## LOC112529929, IF rod domain-containing protein in Gallus gallus [A0A1D5PQ92]

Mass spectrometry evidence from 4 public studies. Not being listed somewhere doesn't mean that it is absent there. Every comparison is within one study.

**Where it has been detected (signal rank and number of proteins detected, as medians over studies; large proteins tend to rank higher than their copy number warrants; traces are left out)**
brain  rank 440 of 6300 (1 study)
bursa of Fabricius (Gallus gallus with Reticuloendotheliosis virus)  rank 1000 of 5600 (1 study)
chondrogenic micromass culture  rank 1300 of 5900 (1 study)
midbrain  rank 2800 of 5800 (1 study)

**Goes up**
chondrogenic micromass cultures from chicken embryonic limb bud chondroprogenitor cells; day 15 vs day 1 of chondrogenic culture: 1.7x (n=3)